== Triticum aestivum Single-stranded DNA binding protein Ssb-like OB fold domain-containing protein (TRAES_3BF062500090CFD_c1) ==

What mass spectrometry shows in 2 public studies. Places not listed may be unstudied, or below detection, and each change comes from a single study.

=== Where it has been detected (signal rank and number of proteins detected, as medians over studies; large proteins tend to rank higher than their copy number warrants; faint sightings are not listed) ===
  leaf | #450 of 4100 (1 study)
  root | #1000 of 6100 (1 study)

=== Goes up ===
  leaves of hydroponically grown wheat seedlings (cultivar Leningradskaya 6); drought (20% PEG-6000, 8 days) vs control: 1.4x (n=3)